Title: Homo sapiens SLCO1B1 Solute carrier organic anion transporter family member 1B1

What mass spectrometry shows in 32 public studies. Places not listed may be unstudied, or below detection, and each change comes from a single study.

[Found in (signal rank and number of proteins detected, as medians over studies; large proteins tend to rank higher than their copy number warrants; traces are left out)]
hepatocytes: no. 730 of 3500 (7 studies, 530 to 1100)
liver spheroids: no. 1000 of 5900 (1 study)
liver: no. 1200 of 4800 (18 studies, middle half 990 to 1700)
hepatocyte spheroids: no. 1400 of 3200 (3 studies, 1300 to 1500)
primary hepatocytes: no. 1900 of 4900 (3 studies, 1200 to 2500)
metastatic pancreatic ductal adenocarcinoma tumor: no. 3400 of 7000 (1 study)

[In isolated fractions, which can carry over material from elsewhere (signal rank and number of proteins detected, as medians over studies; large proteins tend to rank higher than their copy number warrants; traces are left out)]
liver, microsomes: no. 450 of 3800 (1 study)
liver, low-speed pellet: no. 550 of 3600 (1 study)

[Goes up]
fresh-frozen tumour tissue from patients with liver or bile duct cancers | hepatocellular carcinoma vs intrahepatic cholangiocarcinoma on normal liver | 21-fold (n=6)

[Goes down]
liver tissue from patients with hepatocellular carcinoma | hepatocellular carcinoma tumor vs adjacent non-tumor tissue | 4.4-fold (n=124)
liver tissue of hepatocellular carcinoma patients | hepatocellular carcinoma tumor vs matched adjacent non-tumor tissue | 3.2-fold (n=8)
formalin-fixed paraffin-embedded liver tissue from patients with hepatocellular carcinoma | lymphocyte-rich hepatocellular carcinoma vs adjacent normal tissue | 1.9-fold (n=13)
immune cell-depleted cell pellets (tumor, hepatocyte and stromal cells) from liver tissue of patients with hepatocellular carcinoma | hepatocellular carcinoma tumor vs adjacent non-tumorous liver | 1.9-fold (n=29)
RIPA-soluble protein fraction of human liver tissue | severe alcohol-related hepatitis vs healthy liver | 2.4-fold (n=11)

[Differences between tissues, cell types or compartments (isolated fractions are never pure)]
Homo sapiens | liver sinusoidal endothelial cells vs hepatocytes | quantified only in Hepatocytes (n=3)